**CHLRE_06g279400v5, Carboxypeptidase in Chlamydomonas reinhardtii**

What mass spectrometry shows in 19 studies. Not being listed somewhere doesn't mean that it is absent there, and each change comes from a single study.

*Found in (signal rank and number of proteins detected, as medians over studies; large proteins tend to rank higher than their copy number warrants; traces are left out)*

- cultured cells | no. 740 of 2600 (18 studies, middle half 620 to 950)

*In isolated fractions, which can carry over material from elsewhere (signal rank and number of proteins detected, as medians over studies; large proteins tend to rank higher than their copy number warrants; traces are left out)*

- cultured cells, extracellular vesicles | no. 320 of 1400 (1 study)

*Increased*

- Chlamydomonas reinhardtii CC-4349 cells grown photoautotrophically; very low CO2 (24 h) vs high CO2, in wild type: 2.5x (n=6)
- Chlamydomonas reinhardtii CC-4349 cells grown photoautotrophically; very low CO2 (24 h) vs high CO2, in CP12 deletion mutant: 1.8x (n=6)

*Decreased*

- Chlamydomonas reinhardtii cells grown photoautotrophically in TP medium (strains CC-124, CC-125 and CC-4375 IFT46::YFP); high light for 24 h vs normal light: 1.6x (n=12)